**GH28815p (CG18238) in Drosophila melanogaster [Q6NL44]**

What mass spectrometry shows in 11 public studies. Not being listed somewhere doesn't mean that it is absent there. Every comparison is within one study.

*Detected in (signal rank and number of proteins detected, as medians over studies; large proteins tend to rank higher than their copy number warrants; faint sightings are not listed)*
• midgut: no. 580 of 2400 (1 study)
• testis: no. 1000 of 5700 (1 study)
• embryo: no. 770 of 1600 (1 study)
• S2R+ cells: no. 1500 of 4200 (1 study)
• prepupa: no. 2900 of 6900 (1 study)
• head: no. 2600 of 5300 (3 studies, 2500 to 3400)
• larva: no. 2800 of 5100 (2 studies, 2700 to 2900)

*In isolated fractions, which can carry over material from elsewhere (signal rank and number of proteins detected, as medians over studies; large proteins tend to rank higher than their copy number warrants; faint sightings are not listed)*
• L2-4 cells, cytoplasm: no. 970 of 3300 (1 study)

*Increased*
• indirect flight muscles of adult Drosophila melanogaster; salm knockdown vs wild type: 1.5-fold (n=2)